## TPI, Triosephosphate isomerase, Plasmodium falciparum

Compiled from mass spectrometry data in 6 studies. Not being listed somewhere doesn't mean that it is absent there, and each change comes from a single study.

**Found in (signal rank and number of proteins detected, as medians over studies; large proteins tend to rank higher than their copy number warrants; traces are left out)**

stage V gametocytes [no. 31 of 2300 (1 study)]
cultured cells [no. 55 of 3800 (2 studies, 29 to 81)]
asexual blood stage (Plasmodium falciparum with Homo sapiens) [no. 86 of 5900 (1 study)]
gametocytes [no. 590 of 3300 (2 studies, 16 to 1200)]

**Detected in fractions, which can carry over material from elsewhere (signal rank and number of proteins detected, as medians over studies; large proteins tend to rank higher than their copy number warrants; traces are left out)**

gametocytes, 45-60% sucrose fraction [no. 310 of 1700 (1 study)]
gametocytes, 35-45% sucrose fraction [no. 350 of 1700 (1 study)]
gametocytes, 25-35% sucrose fraction [no. 350 of 1600 (1 study)]

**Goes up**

Plasmodium falciparum gametocytes in cultured human red blood cells | GD1 knockout vs wild type, day 3 | 1.5x (n=5)